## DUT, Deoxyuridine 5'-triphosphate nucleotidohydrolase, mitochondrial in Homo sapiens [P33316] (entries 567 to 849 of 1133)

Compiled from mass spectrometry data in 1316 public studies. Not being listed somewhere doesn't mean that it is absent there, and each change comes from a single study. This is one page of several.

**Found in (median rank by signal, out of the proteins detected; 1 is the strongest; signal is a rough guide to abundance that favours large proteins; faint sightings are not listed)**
- SW1710 cells  no. 1300 of 2500 (1 study)
- cardiac microtissue  no. 1500 of 3300 (1 study)
- Huh-7 Lunet cells  no. 1300 of 2700 (1 study)
- OVSAHO cells  no. 1800 of 5000 (1 study)
- conventional CD4+ T cells  no. 1400 of 3000 (1 study)
- skin mast cells  no. 1400 of 2900 (1 study)
- HFF-1 cells (Homo sapiens with Human betaherpesvirus 5)  no. 1800 of 5100 (1 study)
- cerebral cortex  no. 1900 of 5500 (4 studies, 1800 to 3300)
- colorectal cancer organoids  no. 2000 of 6200 (3 studies, 1900 to 2500)
- liver sinusoidal endothelial cells  no. 2100 of 6800 (1 study)
- mesangial cells  no. 2200 of 6800 (1 study)
- urothelial cells (Homo sapiens with BK polyomavirus)  no. 2300 of 7500 (1 study)
- CA1 region of hippocampus  no. 1900 of 5300 (1 study)
- glioblastoma stem cells  no. 1500 of 3400 (1 study)
- trophectoderm stem cells  no. 1400 of 3000 (1 study)
- colon mucosa  no. 1800 of 4600 (2 studies, 1600 to 1900)
- K029A cells  no. 2200 of 6600 (1 study)
- SF188 cells  no. 1400 of 2800 (1 study)
- liver endothelial cells  no. 2400 of 8400 (1 study)
- astrocytes (Homo sapiens with Human immunodeficiency virus 1 with Severe acute respiratory syndrome coronavirus 2)  no. 2000 of 5600 (1 study)
- JJN-3 cells  no. 2400 of 8400 (1 study)
- CD8+ T cell clones  no. 1400 of 2800 (1 study)
- adipose tissue mast cells  no. 1500 of 3000 (1 study)
- cardiac endothelial cells  no. 2500 of 8400 (1 study)
- urothelial cells  no. 2300 of 7500 (1 study)
- endothelial colony forming cells  no. 2400 of 8300 (1 study)
- dorsolateral prefrontal cortex  no. 1400 of 2800 (1 study)
- induced neurons  no. 2100 of 5900 (5 studies, 1100 to 3100)
- granulosa cells  no. 1800 of 4600 (3 studies, 1500 to 2200)
- internal thoracic artery endothelial cells  no. 1500 of 3000 (1 study)
- brown adipocytes  no. 1500 of 3100 (1 study)
- pancreatic duct-like organoids  no. 1900 of 5200 (2 studies, 1800 to 2100)
- N/TERT-1 keratinocytes  no. 2300 of 6900 (1 study)
- astrocytes (Homo sapiens with Severe acute respiratory syndrome coronavirus 2)  no. 2000 of 5600 (1 study)
- distal colon  no. 1100 of 1600 (1 study)
- podocytes  no. 1400 of 2700 (2 studies, 1200 to 1600)
- colorectal adenoma  no. 2000 of 5200 (2 studies, 1300 to 2700)
- ovarian carcinoma  no. 1800 of 4400 (1 study)
- MCF7 and T47D cells  no. 2400 of 7400 (1 study)
- iPSC-derived macrophages  no. 2000 of 5300 (3 studies, 770 to 2300)
- bone marrow mesenchymal stromal cells  no. 1900 of 4800 (2 studies, 1800 to 2000)
- A-498 cells  no. 2000 of 5300 (2 studies, 1100 to 2900)
- intrahepatic cholangiocarcinoma cell lines  no. 1400 of 2700 (1 study)
- entorhinal cortex  no. 2000 of 4800 (1 study)
- kidney tubulointerstitium  no. 2300 of 6800 (1 study)
- Tig120 fibroblasts  no. 1700 of 3500 (1 study)
- lung adenocarcinoma cells  no. 2400 of 7100 (2 studies, 1900 to 2900)
- LGG275 astrocytoma cells  no. 2100 of 5300 (1 study)
- dermal microvascular endothelial cells  no. 2300 of 6700 (2 studies, 380 to 4300)
- HCC1937 cells  no. 1800 of 4100 (1 study)
- premotor cortex  no. 1700 of 3700 (1 study)
- TIG-3 cells  no. 2300 of 6700 (1 study)
- esophageal epithelium  no. 1400 of 2500 (1 study)
- neutrophils  no. 1800 of 3800 (2 studies, 1300 to 2200)
- seminal vesicle  no. 1200 of 1800 (1 study)
- cortical neurons  no. 1300 of 2200 (1 study)
- perirhinal cortex  no. 2000 of 4900 (1 study)
- Hs 578T cells  no. 2200 of 5800 (1 study)
- prefrontal cortex  no. 2700 of 8500 (1 study)
- occipital cortex  no. 1800 of 3800 (1 study)
- meninges  no. 1500 of 2800 (2 studies, 1300 to 1700)
- SiHa cells (Homo sapiens with Human papillomavirus type 16)  no. 1800 of 3900 (1 study)
- KURAMOCHI cells  no. 2100 of 5100 (1 study)
- embryoid bodies  no. 2500 of 7200 (1 study)
- left atrial appendage  no. 1400 of 2200 (1 study)
- cardiac organoids  no. 2100 of 5200 (2 studies, 1200 to 3100)
- induced hepatocytes  no. 2300 of 5900 (1 study)
- cortical organoids  no. 2100 of 4900 (4 studies, 1400 to 2500)
- tumor interstitial fluid  no. 1400 of 2200 (1 study)
- HepaRG cells  no. 1400 of 2000 (1 study)
- retinal pigment epithelium  no. 2500 of 7100 (1 study)
- OCI-Ly1 cells  no. 2700 of 7900 (1 study)
- lung microvascular endothelial cells  no. 2000 of 4600 (1 study)
- liver metastasis  no. 2500 of 7000 (1 study)
- bone marrow mesenchymal stem cells  no. 2300 of 5500 (2 studies, 2000 to 2600)
- kidney  no. 1700 of 3000 (7 studies, 1000 to 4400)
- BT12 cells  no. 1500 of 2400 (1 study)
- olfactory bulb  no. 1600 of 2700 (1 study)
- umbilical cord blood  no. 1400 of 2200 (1 study)
- substantia nigra  no. 2200 of 5000 (2 studies, 1700 to 2600)
- blood outgrowth endothelial cells  no. 2800 of 8300 (1 study)
- brain organoids (Homo sapiens with Oropouche virus)  no. 2200 of 5200 (1 study)
- esophagus  no. 2100 of 4600 (4 studies, 990 to 3000)
- left atrium  no. 2300 of 5300 (1 study)
- RH36 cells  no. 2000 of 4300 (1 study)
- lung  no. 2400 of 5800 (5 studies, 1200 to 2600)
- myotubes  no. 1400 of 2100 (1 study)
- BT-549 cells  no. 2400 of 5900 (4 studies, 1500 to 3400)
- HFFF-TERT fibroblasts (Homo sapiens with human cytomegalovirus)  no. 2400 of 5800 (1 study)
- parietal cortex  no. 1900 of 3700 (1 study)
- bronchoalveolar lavage fluid  no. 2200 of 4600 (1 study)
- endometrium  no. 2000 of 4000 (1 study)
- hippocampus  no. 2200 of 4800 (3 studies, 1500 to 3000)
- valve interstitial cells  no. 2800 of 7600 (1 study)
- blood platelets  no. 1900 of 3700 (2 studies, 1900 to 2000)
- ovarian clear cell carcinoma cells  no. 2500 of 6100 (1 study)
- PC-3 and PC-3M cells  no. 1700 of 2600 (1 study)
- hippocampal graft (Homo sapiens with Mus musculus)  no. 2800 of 7600 (1 study)
- kidney cortex  no. 2200 of 4600 (2 studies, 1900 to 2500)
- nasal epithelium ALI culture (Homo sapiens with Severe acute respiratory syndrome coronavirus 2)  no. 2100 of 4300 (1 study)
- placental villi (Homo sapiens with Zika virus)  no. 1900 of 3200 (1 study)
- exocrine pancreas  no. 2500 of 5800 (2 studies, 1600 to 3400)
- iPSC-derived astrocytes  no. 2700 of 6800 (4 studies, 2100 to 3400)
- SGBS preadipocytes  no. 1700 of 2600 (1 study)
- lung tumor  no. 2300 of 4700 (5 studies, 1600 to 2800)
- endothelial cells  no. 2200 of 4300 (1 study)
- white matter  no. 2400 of 5200 (2 studies, 2000 to 2900)
- Purkinje cells  no. 1900 of 3400 (1 study)
- HFE145 cells  no. 1600 of 2400 (1 study)
- iPSC-derived neural cells  no. 3100 of 8300 (1 study)
- nasal epithelium ALI culture  no. 2200 of 4300 (1 study)
- pancreatic islets  no. 2300 of 4700 (3 studies, 1900 to 3200)
- intestine  no. 1700 of 2600 (1 study)
- MRC-5 cells  no. 2300 of 4700 (2 studies, 1900 to 2700)
- MRC-5 cells (Homo sapiens with Simian adenovirus Y25 with Severe acute respiratory syndrome coronavirus 2)  no. 2600 of 5900 (1 study)
- NCI-H1568 cells  no. 2900 of 7200 (1 study)
- double-positive cells  no. 2600 of 5800 (1 study)
- iPSC-derived microglia  no. 2800 of 6700 (2 studies, 2400 to 3200)
- enteroids  no. 2700 of 6300 (1 study)
- osteoblasts  no. 2900 of 7100 (1 study)
- bile duct  no. 2300 of 4600 (1 study)
- spleen  no. 2000 of 3200 (1 study)
- monocyte-derived macrophages  no. 2600 of 5700 (5 studies, 1400 to 3800)
- carotid atherosclerotic plaque  no. 2300 of 4400 (1 study)
- pancreas  no. 2700 of 6200 (3 studies, 2600 to 3000)
- ARPE-19 cells  no. 2800 of 6600 (2 studies, 1800 to 3800)
- right ventricle myocardium  no. 1800 of 2600 (1 study)
- platelets  no. 2100 of 3600 (2 studies, 1900 to 2300)
- metastatic pancreatic ductal adenocarcinoma tumor  no. 2900 of 7000 (1 study)
- sensorimotor cortex  no. 2000 of 3200 (1 study)
- hepatocytes  no. 2500 of 5100 (3 studies, 2500 to 3400)
- urinary bladder  no. 2400 of 4600 (1 study)
- temporal lobe  no. 2200 of 3800 (1 study)
- UPMM3 cells  no. 2000 of 3200 (1 study)
- microglia  no. 3000 of 7200 (1 study)
- HLE-B3 cells  no. 2400 of 4600 (1 study)
- MCF7-TR cells  no. 2000 of 3100 (1 study)
- prostate  no. 2400 of 4700 (2 studies, 1400 to 3500)
- colon goblet cells  no. 3000 of 6800 (1 study)
- stem cell-derived cardiomyocyte aggregates  no. 2300 of 4000 (1 study)
- transplanted colon organoids  no. 2500 of 4700 (1 study)
- HEK293T cells (Homo sapiens with Severe acute respiratory syndrome coronavirus 2)  no. 2600 of 5200 (1 study)
- glioblastoma tumor  no. 2000 of 3100 (1 study)
- SK-HEP-1 cells  no. 2200 of 3600 (1 study)
- skin-derived mast cells  no. 2300 of 4100 (1 study)
- mitral valve  no. 2000 of 3000 (1 study)
- colon submucosa/wall  no. 2000 of 3000 (1 study)
- QH cells  no. 2200 of 3500 (1 study)
- middle temporal gyrus  no. 2100 of 3200 (1 study)
- THP-1 macrophages (Homo sapiens with Vaccinia virus)  no. 3200 of 7200 (1 study)
- skeletal muscle myotubes  no. 2200 of 3400 (2 studies, 2200 to 2300)
- placental villi  no. 2200 of 3200 (1 study)
- skeletal muscle fibers  no. 2200 of 3200 (1 study)
- fibroblasts (Homo sapiens with human cytomegalovirus)  no. 3100 of 6600 (1 study)
- exocrine pancreas parenchyma  no. 3000 of 5900 (1 study)
- fibroblasts (Homo sapiens with Human betaherpesvirus 5)  no. 3200 of 6900 (1 study)
- neurons  no. 3000 of 5800 (1 study)
- iPSC-derived neuronal cells  no. 3400 of 7600 (1 study)
- coronary artery smooth muscle cells  no. 2300 of 3400 (1 study)
- SW1463 cells  no. 3700 of 8600 (1 study)
- bronchial epithelial cells  no. 2700 of 4600 (2 studies, 2100 to 3400)
- HFF cells infected with parasites (Toxoplasma gondii with Homo sapiens)  no. 2600 of 4000 (1 study)
- HFFF2 cells (Homo sapiens with Human betaherpesvirus 5)  no. 3400 of 6800 (1 study)
- liver  no. 2800 of 4800 (13 studies, middle half 2500 to 3000)
- monocyte-derived mature dendritic cells (Homo sapiens with Human alphaherpesvirus 1)  no. 2500 of 3900 (1 study)
- HCCLM3 cells  no. 3200 of 5800 (1 study)
- honeycomb cyst airway  no. 2500 of 3500 (1 study)
- colon organoids  no. 3000 of 5400 (2 studies, 2200 to 3800)
- brainstem  no. 2700 of 4000 (1 study)
- pancreatic stroma  no. 3100 of 5300 (1 study)
- monocyte-derived mature dendritic cells  no. 2700 of 3800 (1 study)
- skeletal muscle  no. 2900 of 4700 (3 studies, 2200 to 3000)
- blood neutrophils  no. 2900 of 4500 (3 studies, 1800 to 3400)
- placenta barrier model  no. 3700 of 7200 (1 study)
- hepatic stellate cells  no. 3500 of 6400 (1 study)
- dentate gyrus  no. 3100 of 4900 (1 study)
- NCI-H929 cells  no. 4100 of 8500 (1 study)
- HFFF2 cells  no. 3600 of 6700 (1 study)
- HFFF-TERT fibroblasts (Homo sapiens with Human betaherpesvirus 5)  no. 3700 of 7000 (2 studies, 3500 to 3900)
- primary hepatocytes  no. 3400 of 5400 (2 studies, 3300 to 3500)
- iPSC-derived retinal pigment epithelium  no. 4000 of 7600 (1 study)
- midbrain organoids  no. 3800 of 6300 (1 study)
- intestinal epithelial cell monolayers  no. 3600 of 5500 (1 study)
- bronchial epithelial cells (Homo sapiens with Severe acute respiratory syndrome-related coronavirus)  no. 3700 of 5400 (1 study)
- organotypic epidermis  no. 4100 of 6700 (1 study)
- glioma stem cells  no. 4700 of 8500 (2 studies, 3600 to 5800)
- kidney tubular epithelial cells  no. 4900 of 9200 (1 study)
- liver spheroids  no. 4000 of 5900 (1 study)

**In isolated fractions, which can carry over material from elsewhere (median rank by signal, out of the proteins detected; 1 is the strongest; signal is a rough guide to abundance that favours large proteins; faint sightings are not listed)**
- THP-1 cells, culture medium  no. 38 of 2000 (1 study)
- MCF-7 cells, culture medium  no. 27 of 580 (1 study)
- U937 cells, culture medium  no. 65 of 2100 (1 study)
- brain microvascular endothelial cells, culture medium  no. 140 of 1700 (1 study)
- Jurkat cells, extracellular vesicles  no. 250 of 4600 (1 study)
- HEK293 cells, soluble fraction  no. 240 of 4300 (1 study)
- neuroblastoma tumoroids, culture medium  no. 140 of 1200 (1 study)
- HCA2 fibroblasts, cytosol  no. 79 of 300 (1 study)
- PANC-1 cells, culture medium  no. 240 of 2800 (1 study)
- SU-DHL-5 cells, chromatin  no. 270 of 3400 (1 study)
- IMR-90 cells, soluble fraction  no. 410 of 7100 (1 study)
- LS1034 cells, culture medium  no. 370 of 5700 (1 study)
- SW480 cells, culture medium  no. 300 of 3700 (2 studies, 230 to 370)
- JEG-3 cells, extracellular vesicles  no. 220 of 1600 (1 study)
- induced pluripotent stem cells, culture medium  no. 220 of 1600 (1 study)
- apoptotic bodies, extracellular vesicles  no. 260 of 2200 (1 study)
- WI-26 fibroblasts, culture medium  no. 260 of 2000 (1 study)
- Man-13 embryonic stem cells, culture medium  no. 300 of 2300 (1 study)
- HEK293 cells, cytosol  no. 370 of 3500 (1 study)
- HD-MB03 cells, nucleus  no. 290 of 2200 (1 study)
- HL-60 cells, SMA-resistant membranes  no. 240 of 1400 (1 study)
- HCT116 cells, culture medium  no. 320 of 2400 (1 study)
- HNSCC cell lines, culture medium  no. 370 of 3000 (1 study)
- 3D bone model, culture medium  no. 320 of 2300 (1 study)
- MEG-01 cells, secretome  no. 340 of 2300 (1 study)
- tumoroids, culture medium  no. 200 of 760 (1 study)
- fibroblasts, cytosol (Homo sapiens with Murine respirovirus)  no. 550 of 5900 (1 study)
- MDA-MB-231 cells, cytosol  no. 470 of 4200 (1 study)
- HEK293F cells, cytoplasm  no. 550 of 5700 (1 study)
- KG-1a cells, SMA-resistant membranes  no. 380 of 2700 (1 study)
- fibroblasts, cytosol  no. 590 of 6100 (1 study)
- HaCaT cells, culture medium  no. 240 of 980 (2 studies, 190 to 290)
- COLO 205 cells, culture medium  no. 360 of 2200 (1 study)
- RKO cells, culture medium  no. 360 of 2200 (1 study)
- MDA-MB-231 cells, culture medium  no. 430 of 3000 (1 study)
- SH-SY5Y cells, mitochondria  no. 470 of 3000 (1 study)
- HT-29 cells, culture medium  no. 400 of 2200 (1 study)
- BxPC-3 cells, culture medium  no. 450 of 2600 (1 study)
- BLaER1 cells, chromatin  no. 660 of 4800 (1 study)
- H2228 cells, culture medium  no. 380 of 1300 (1 study)
- KU812 cells, RNA-binding proteome  no. 400 of 1400 (1 study)
- JEG-3 cells, extracellular vesicles (Homo sapiens with Zika virus)  no. 430 of 1600 (1 study)
- kidney organoids, cellular fraction  no. 690 of 4100 (1 study)
- fibroblasts, culture medium  no. 450 of 1700 (1 study)
- colorectal cancer cell lines, culture medium  no. 710 of 4100 (1 study)
- BEAS-2B cells, cytoplasm  no. 700 of 3800 (1 study)
- colorectal cancer organoids, culture medium  no. 700 of 3700 (1 study)
- K562 cells, NP-40-soluble fraction  no. 840 of 5400 (1 study)
- fibroblasts, mitochondria  no. 560 of 2300 (1 study)
- MDA-MB-231 cells, extracellular vesicles  no. 520 of 2000 (1 study)
- MIA PaCa-2 cells, culture medium  no. 610 of 2600 (2 studies, 460 to 760)
- umbilical vein endothelial cells, mitochondria (Homo sapiens with Acinetobacter baumannii)  no. 610 of 2600 (1 study)
- LoVo cells, culture medium  no. 570 of 2100 (1 study)
- glioblastoma cells, culture medium  no. 600 of 2300 (2 studies, 580 to 610)
- SiHa cells, cytoplasm  no. 580 of 2200 (1 study)
- MDS-L cells, nucleus  no. 620 of 2400 (1 study)
- RPMI 8226 cells, cell surface  no. 760 of 3400 (1 study)
- HEK293 cells, mitochondria  no. 1100 of 6900 (3 studies, 300 to 1100)
- HCT116 cells, cytoplasm  no. 740 of 3000 (2 studies, 700 to 780)
- MOLM-14 cells, extracellular vesicles  no. 760 of 2800 (1 study)
- U2OS cells, mitochondrial membranes  no. 870 of 3600 (1 study)
- fibroblasts, mitochondria-enriched membranes  no. 810 of 3100 (1 study)
- HEK293F cells, cytosol  no. 780 of 2900 (1 study)
- U2OS cells, mitochondria-enriched membranes  no. 930 of 3900 (1 study)
- HEK293 cells, nucleoplasm  no. 920 of 3700 (2 studies, 880 to 970)
- lung cancer cell lines, culture medium  no. 1000 of 4100 (1 study)
- pancreatic cancer cell lines, culture medium  no. 1000 of 4100 (1 study)
- MDA-MB-231 cells, membranes  no. 1100 of 4300 (1 study)
- NBL-S cells, plasma membrane  no. 1200 of 4800 (1 study)
- neuroblastoma xenograft, plasma membrane  no. 1200 of 4400 (1 study)
- SK-N-BE(2)-C cells, plasma membrane  no. 1300 of 4900 (1 study)
- HBEC34-KT cells, culture medium  no. 1500 of 5000 (1 study)
- engineered vascular tissue, soluble extract  no. 2000 of 8100 (1 study)

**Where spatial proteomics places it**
- mitochondrion  MRC-5 cells, fibroblasts, HFFF2 cells, U2OS cells, liver, SGBS adipocytes, iNeurons, A549 cells
- cytosol (UniProt gives nucleus and mitochondrion)  U2OS cells, Flp-In 293 cells, HaCaT cells, CFBE41o- cells

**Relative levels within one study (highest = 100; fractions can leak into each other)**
- haematopoietic and lymphoid cancer cell lines 100, autonomic ganglia cancer cell lines 44, skin cancer cell lines 40, bone cancer cell lines 40, down to pleura cancer cell lines 17
- induced pluripotent stem cells 100, neural progenitor cells 66, cortical neurons 20
- induced pluripotent stem cells 100, embryoid bodies 57, foreskin fibroblasts 38
- RKO cells 100, induced pluripotent stem cells 95, HT-29 cells 22
- embryonic stem cells 100, embryoid bodies 63, foreskin fibroblasts 50
- embryonic stem cells 100, embryoid bodies 64, foreskin fibroblasts 57
- ECRF24 cells 100, ACHN cells 94, Caki-1 cells 88, Caki-2 cells 68, down to A-498 cells 39
- KOPN-8 cells cell surface 100, REH cells cell surface 44, SEM cells cell surface 44, BEL-1 cells cell surface 42, down to EBV B lymphoblastoid cells cell surface 15
- U-937 cells 100, OCI-AML2 cells 80, KG-1 cells 71, KG-1a cells 66, down to HL-60 cells 22
- SH-4 cells 100, SK-MEL-1 cells 97, RPMI-7951 cells 61, G-361 cells 45, down to SK-MEL-3 cells 27
- TT cells 100, KYSE-270 cells 65, COR-L24 cells 60, SU.86.86 cells 37
- PL45 cells 100, Hs 766T cells 19, MIA PaCa-2 cells 18, AsPC-1 cells 12
- embryonic stem cells 100, 2102Ep cells 96, foreskin fibroblasts 33
- medial ganglionic eminence 100, lateral ganglionic eminence 58, dorsal subventricular zone 38
- HFE cells 100, NUGC cells 48, MKN cells 42
- induced pluripotent stem cells 100, HUVEC 18, iPSC-derived endothelial cells 14
- Jurkat cells 100, SK-N-AS cells 76, CAL-33 cells 55, HEK293T cells 44
- RPE1 cells 100, U2OS cells 91, HCT116 cells 67, HEK293T cells 54
- HLE cells 100, PH5CH hepatocytes 89, HLF cells 55, HuH-1 cells 33, down to Huh7 cells 10
- Jurkat cells 100, A431 cells 83, K562 cells 80, LPS141 cells 76, down to NCI-H1975 cells 35